# Lsm5 – U6 snRNA-associated Sm-like protein LSm5, Rattus norvegicus [D3ZBJ0]

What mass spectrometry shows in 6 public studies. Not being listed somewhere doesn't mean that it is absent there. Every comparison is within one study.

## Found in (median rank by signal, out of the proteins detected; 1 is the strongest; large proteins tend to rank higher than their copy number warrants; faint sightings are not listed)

left atrium [#2300 of 5600 (1 study)]
right ventricle [#2300 of 5300 (1 study)]
left ventricle [#2500 of 5400 (1 study)]
hippocampus [#3500 of 6800 (2 studies, 1800 to 5100)]
right atrium [#3200 of 5700 (1 study)]
INS-1 cells [#3100 of 4600 (1 study)]
heart [#3300 of 5400 (2 studies, 3000 to 3600)]

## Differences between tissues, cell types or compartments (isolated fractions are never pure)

heart tissue of rats | right atrium vs right ventricle | 2.1-fold lower (n=3)